== Serine/threonine-protein phosphatase 2A 55 kDa regulatory subunit B alpha isoform (Ppp2r2a) in Mus musculus (entries 1 to 216 of 433) ==

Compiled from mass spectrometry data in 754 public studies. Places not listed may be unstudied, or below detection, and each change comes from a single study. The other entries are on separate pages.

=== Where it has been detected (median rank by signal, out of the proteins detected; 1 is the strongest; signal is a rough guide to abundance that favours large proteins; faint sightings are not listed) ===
  adipose tissue [rank 310 of 6500 (1 study)]
  nucleus pulposus [rank 360 of 4300 (1 study)]
  striatum [rank 390 of 4700 (11 studies, middle half 310 to 580)]
  midbrain [rank 420 of 5100 (1 study)]
  cortico-hippocampal neurons [rank 490 of 3800 (1 study)]
  lung fibroblasts [rank 670 of 7100 (1 study)]
  cortical neurons (Mus musculus with West Nile virus) [rank 560 of 4800 (1 study)]
  retinal progenitor cells [rank 560 of 4700 (1 study)]
  lung adenocarcinoma cells [rank 620 of 5500 (1 study)]
  B16 cells [rank 620 of 5600 (1 study)]
  thalamus [rank 600 of 5200 (2 studies, 600 to 610)]
  cardiac endothelial cells [rank 390 of 2100 (1 study)]
  neuroblastoma tumor [rank 780 of 8200 (2 studies, 710 to 850)]
  MH22a cells [rank 680 of 6300 (1 study)]
  somites [rank 760 of 7500 (1 study)]
  corpus callosum [rank 630 of 5100 (2 studies, 580 to 680)]
  hippocampal graft (Homo sapiens with Mus musculus) [rank 780 of 7600 (1 study)]
  head [rank 680 of 5800 (1 study)]
  neural progenitor cells [rank 620 of 4600 (2 studies, 600 to 630)]
  posterior presomitic mesoderm [rank 790 of 7400 (1 study)]
  cerebral cortex [rank 620 of 4400 (16 studies, middle half 530 to 760)]
  hippocampus [rank 600 of 4100 (45 studies, middle half 500 to 740)]
  anterior presomitic mesoderm [rank 820 of 7500 (1 study)]
  cultured hippocampal neurons [rank 630 of 4400 (1 study)]
  hypothalamus [rank 570 of 3600 (8 studies, middle half 500 to 600)]
  medial prefrontal cortex [rank 470 of 2400 (1 study)]
  glomeruli [rank 950 of 9700 (1 study)]
  LLC cells [rank 720 of 5500 (1 study)]
  muscle [rank 580 of 3500 (3 studies, 470 to 950)]
  brain [rank 660 of 4400 (43 studies, middle half 480 to 970)]
  Ba/F3 cells [rank 710 of 4900 (3 studies, 670 to 1300)]
  cortical cultures (Mus musculus with Human alphaherpesvirus 1) [rank 660 of 4100 (1 study)]
  primary neurons [rank 1000 of 9200 (1 study)]
  fetal liver HSPCs [rank 640 of 3800 (1 study)]
  spermatocytes [rank 870 of 7000 (1 study)]
  forebrain [rank 720 of 4700 (2 studies, 660 to 780)]
  cortical neurons [rank 760 of 5200 (8 studies, middle half 590 to 1000)]
  skin fibroblasts [rank 780 of 5400 (1 study)]
  nucleus accumbens [rank 440 of 1700 (4 studies, 280 to 740)]
  rectus femoris muscle [rank 560 of 2700 (1 study)]
  frontal cortex [rank 720 of 4200 (3 studies, 560 to 1000)]
  mixed forebrain culture [rank 640 of 3300 (1 study)]
  Pfa1 cells [rank 710 of 4100 (1 study)]
  blood progenitor cells [rank 1000 of 8300 (1 study)]
  spleen T cells [rank 650 of 3300 (1 study)]
  lymph node T cells [rank 970 of 7000 (1 study)]
  iKras PDAC cells [rank 830 of 5100 (1 study)]
  inhibitory forebrain neurons [rank 720 of 3800 (1 study)]
  motor cortex [rank 530 of 2100 (1 study)]
  lung tumor [rank 870 of 5500 (1 study)]
  prefrontal cortex [rank 880 of 5600 (4 studies, 570 to 1600)]
  mini-oocytes [rank 920 of 6000 (1 study)]
  activated B cells [rank 1000 of 7800 (2 studies, 890 to 1200)]
  cortical cultures [rank 770 of 4200 (1 study)]
  caudate putamen [rank 460 of 1500 (1 study)]
  CD4+ T cells [rank 980 of 6600 (8 studies, middle half 940 to 1000)]
  thymus [rank 1100 of 7800 (3 studies, 480 to 1800)]
  spermatogonia [rank 940 of 5900 (2 studies, 920 to 950)]
  IMG microglial cells [rank 1100 of 7700 (2 studies, 1000 to 1100)]
  sciatic nerve [rank 760 of 3900 (4 studies, 670 to 1200)]
  paw skin [rank 1000 of 6900 (2 studies, 790 to 1300)]
  tenocytes [rank 980 of 6200 (1 study)]
  BV-2 cells [rank 970 of 6000 (5 studies, 720 to 1300)]
  T cells [rank 980 of 6100 (3 studies, 550 to 1400)]
  embryonic cerebral cortex [rank 980 of 6200 (2 studies, 810 to 1200)]
  gastruloids [rank 890 of 5000 (1 study)]
  neural stem cells [rank 800 of 4000 (3 studies, 760 to 1100)]
  cortex [rank 730 of 3400 (4 studies, 430 to 1600)]
  activated splenocytes [rank 900 of 5000 (1 study)]
  brain interstitial fluid [rank 290 of 510 (1 study)]
  bEnd.3 cells [rank 930 of 5300 (2 studies, 880 to 980)]
  saliva [rank 670 of 2700 (1 study)]
  soleus muscle [rank 770 of 3500 (8 studies, middle half 710 to 1100)]
  immortalized macrophages [rank 760 of 3400 (2 studies, 660 to 870)]
  pancreatic epithelial cells [rank 960 of 5400 (1 study)]
  ML-1 cells [rank 1100 of 7000 (1 study)]
  CD8+ T cells [rank 1100 of 6500 (14 studies, middle half 890 to 1200)]
  spinal cord macrophages [rank 1200 of 8400 (1 study)]
  gastrocnemius muscle [rank 700 of 2700 (5 studies, 620 to 930)]
  pericytes [rank 950 of 5000 (1 study)]
  diaphragm [rank 1100 of 6100 (1 study)]
  naive CD8+ T cells [rank 920 of 4700 (2 studies, 510 to 1300)]
  immortalized bone marrow-derived macrophages [rank 940 of 4800 (4 studies, 680 to 1100)]
  quadriceps muscle [rank 760 of 3100 (3 studies, 370 to 900)]
  hippocampal slice culture [rank 570 of 1800 (1 study)]
  peripheral nerve [rank 740 of 2900 (1 study)]
  visceral adipose tissue [rank 1100 of 6300 (2 studies, 750 to 1400)]
  liver endothelial cells [rank 880 of 4100 (1 study)]
  spleen B cells [rank 1100 of 5900 (2 studies, 1000 to 1100)]
  E0771 cells [rank 1100 of 6000 (1 study)]
  thoracic aorta [rank 1200 of 7900 (1 study)]
  lens fiber cells [rank 670 of 2300 (1 study)]
  embryonic stem cells [rank 990 of 5000 (23 studies, middle half 870 to 1200)]
  brainstem [rank 1000 of 5000 (2 studies, 850 to 1100)]
  blood myeloid cells [rank 1100 of 6000 (1 study)]
  ovary [rank 1200 of 6900 (2 studies, 1100 to 1300)]
  cytotoxic T cells [rank 1200 of 6600 (5 studies, 690 to 1500)]
  muscle-tendon junction [rank 840 of 3400 (1 study)]
  hematopoietic stem cells [rank 1000 of 4900 (2 studies, 750 to 1300)]
  ventral tegmental area [rank 820 of 3200 (1 study)]
  tail tendon [rank 690 of 2300 (1 study)]
  ventral mesencephalon [rank 550 of 1500 (1 study)]
  cortical thymic epithelial cells [rank 780 of 2900 (1 study)]
  B16-F10 cells [rank 1200 of 7400 (1 study)]
  embryonic fibroblasts [rank 1000 of 4800 (26 studies, middle half 720 to 1300)]
  neocortex [rank 1000 of 5100 (1 study)]
  bone marrow neutrophils [rank 940 of 4000 (3 studies, 910 to 1500)]
  natural killer cells [rank 1000 of 4600 (2 studies, 970 to 1000)]
  peritoneal macrophages [rank 1200 of 6800 (1 study)]
  left atrium [rank 1100 of 5300 (2 studies, 800 to 1400)]
  hippocampal neurons [rank 1300 of 8000 (1 study)]
  liver sinusoidal endothelial cells [rank 1200 of 6500 (1 study)]
  extensor digitorum longus muscle [rank 870 of 3400 (2 studies, 630 to 1100)]
  subcutaneous adipose tissue [rank 1200 of 6200 (2 studies, 860 to 1500)]
  fibroblasts [rank 1200 of 6400 (2 studies, 1200 to 1300)]
  activated CD4+ T cells [rank 1000 of 4600 (2 studies, 960 to 1100)]
  gonadal adipose tissue [rank 1200 of 6400 (1 study)]
  naive CD4+ T cells [rank 940 of 3800 (3 studies, 720 to 1100)]
  medial forebrain bundle [rank 580 of 1500 (1 study)]
  gonadal white adipocytes [rank 1300 of 7600 (1 study)]
  astrocytes [rank 1300 of 6800 (2 studies, 1200 to 1300)]
  T-cell blasts [rank 1000 of 4100 (1 study)]
  preosteoclasts [rank 1200 of 5600 (1 study)]
  MPC3 cells [rank 780 of 2500 (1 study)]
  triceps brachii muscle [rank 700 of 2000 (1 study)]
  skeletal muscle [rank 890 of 3300 (15 studies, middle half 760 to 980)]
  RAW264.7 cells [rank 1100 of 5100 (4 studies, 960 to 1300)]
  epididymal white adipose tissue [rank 1100 of 4600 (4 studies, 1000 to 1200)]
  granulosa cells [rank 900 of 3200 (1 study)]
  B cells [rank 1200 of 6000 (3 studies, 1200 to 1500)]
  forebrain excitatory neurons [rank 1100 of 4700 (1 study)]
  spinal cord [rank 910 of 3300 (5 studies, 600 to 1300)]
  cerebellum [rank 1100 of 4500 (10 studies, middle half 920 to 1200)]
  left ventricle [rank 1100 of 4800 (5 studies, 800 to 1500)]
  right atrium [rank 1200 of 5500 (2 studies, 830 to 1600)]
  cultured microglia [rank 1400 of 7000 (1 study)]
  peritoneal exudate cells [rank 1100 of 4700 (1 study)]
  marginal zone B cells [rank 1100 of 4900 (1 study)]
  splenic marginal zone B cells [rank 1100 of 4900 (1 study)]
  osteoclasts [rank 950 of 3400 (1 study)]
  skeletal muscle fibers [rank 700 of 1800 (1 study)]
  cortical astrocytes [rank 1300 of 6500 (1 study)]
  preMegE bone marrow progenitors [rank 1100 of 4200 (1 study)]
  splenic red pulp macrophages [rank 1300 of 6400 (1 study)]
  preCFU-E bone marrow progenitors [rank 1100 of 4400 (1 study)]
  MIN6 cells [rank 1200 of 5600 (2 studies, 990 to 1500)]
  bone marrow [rank 1300 of 6200 (3 studies, 1100 to 2300)]
  glomerular endothelial cells [rank 1100 of 4000 (1 study)]
  bone marrow pro/pre-B cells [rank 1100 of 4200 (1 study)]
  LM3 cells [rank 1300 of 5800 (1 study)]
  circle of Willis [rank 1100 of 4000 (1 study)]
  mesangial cells [rank 990 of 3500 (1 study)]
  lens [rank 930 of 3100 (2 studies, 780 to 1100)]
  lung tumor-derived cells [rank 720 of 1800 (1 study)]
  flexor digitorum brevis muscle [rank 700 of 1700 (1 study)]
  activated T cells [rank 810 of 2300 (1 study)]
  pancreatic cancer organoids [rank 1200 of 5100 (1 study)]
  cancer-associated fibroblasts [rank 1300 of 5500 (1 study)]
  AML cells [rank 1300 of 5600 (1 study)]
  NSC-34 cells [rank 1400 of 6300 (1 study)]
  Hepa 1-6 cells [rank 1400 of 6100 (2 studies, 1200 to 1500)]
  subcutaneous white adipose tissue [rank 1300 of 5900 (2 studies, 1300 to 1400)]
  J774A.1 cells [rank 1300 of 5900 (1 study)]
  Th17 cells [rank 1200 of 4600 (2 studies, 810 to 1600)]
  hippocampal CA pyramidal cell layer [rank 1100 of 3800 (1 study)]
  distal colon [rank 1400 of 6000 (1 study)]
  NIH-3T3 cells [rank 1300 of 5700 (5 studies, 950 to 2000)]
  RAW264.7 cells (Mus musculus with Streptococcus suis) [rank 930 of 2800 (1 study)]
  induced regulatory T cells [rank 1100 of 3800 (1 study)]
  stomach [rank 1500 of 7700 (3 studies, 1400 to 2000)]
  cardiac outflow tract [rank 1400 of 6200 (1 study)]
  ileum [rank 1400 of 6100 (1 study)]
  neural retina [rank 1400 of 6200 (2 studies, 1200 to 1600)]
  dorsal root ganglion [rank 1600 of 7900 (3 studies, 1400 to 1700)]
  CGR8 cells [rank 1400 of 6000 (1 study)]
  N9 microglia [rank 1400 of 6300 (1 study)]
  cardiomyocytes [rank 770 of 1800 (3 studies, 730 to 1400)]
  kidney glomerulus [rank 1700 of 8800 (1 study)]
  large intestine [rank 1500 of 7300 (1 study)]
  heart infarct border zone [rank 980 of 2900 (1 study)]
  proximal colon [rank 1400 of 5900 (1 study)]
  dentate gyrus [rank 1100 of 3800 (2 studies, 900 to 1400)]
  microglia [rank 1400 of 5600 (10 studies, middle half 1100 to 1800)]
  spleen [rank 1500 of 6300 (12 studies, middle half 1100 to 1900)]
  lung neutrophils [rank 1200 of 4000 (2 studies, 890 to 1400)]
  tibialis anterior muscle [rank 810 of 1900 (4 studies, 540 to 1300)]
  dentate gyrus granule cell layer [rank 1100 of 3700 (1 study)]
  hematopoietic progenitor cells [rank 1500 of 6600 (1 study)]
  bone marrow-derived macrophages [rank 1200 of 4300 (12 studies, middle half 1000 to 1300)]
  brown adipose tissue [rank 1100 of 3300 (11 studies, middle half 1100 to 1300)]
  pluripotent stem cells [rank 1600 of 7000 (1 study)]
  muscle stem cells [rank 1500 of 5900 (2 studies, 840 to 2100)]
  right ventricle [rank 1300 of 4900 (3 studies, 850 to 1500)]
  heart left ventricle [rank 1100 of 3500 (6 studies, 980 to 1300)]
  MEF cells [rank 1400 of 5100 (1 study)]
  aortic root [rank 950 of 2400 (1 study)]
  skin [rank 980 of 2600 (3 studies, 710 to 1800)]
  reticulocytes [rank 1000 of 2700 (1 study)]
  muscle satellite cells [rank 1000 of 2700 (1 study)]
  NCU10K cells [rank 1200 of 3600 (1 study)]
  reprogrammed hepatocytes [rank 1200 of 3800 (1 study)]
  cecum [rank 1300 of 4200 (1 study)]
  pancreatic cancer cells [rank 1700 of 7100 (1 study)]
  pre-B cells [rank 1100 of 3000 (2 studies, 1000 to 1100)]
  small cell lung cancer cells [rank 1500 of 5700 (1 study)]
  calvarial osteoblasts [rank 1400 of 4800 (1 study)]
  intestinal organoids [rank 1400 of 4600 (3 studies, 1200 to 1400)]
  synovial fluid cells [rank 1100 of 3100 (1 study)]
  hepatoma cells [rank 1900 of 8600 (1 study)]
  pancreas [rank 1800 of 7400 (2 studies, 1700 to 1800)]
  podocytes [rank 1500 of 5500 (2 studies, 1400 to 1700)]
  splenic CD4+ T cells [rank 840 of 1700 (1 study)]
  retina [rank 1400 of 4400 (13 studies, middle half 1100 to 1600)]
  lymph node fibroblastic reticular cells [rank 1100 of 2800 (1 study)]
  olfactory bulb [rank 1300 of 3600 (3 studies, 840 to 1400)]
  Hoxb8-derived macrophages [rank 1500 of 5100 (2 studies, 1400 to 1500)]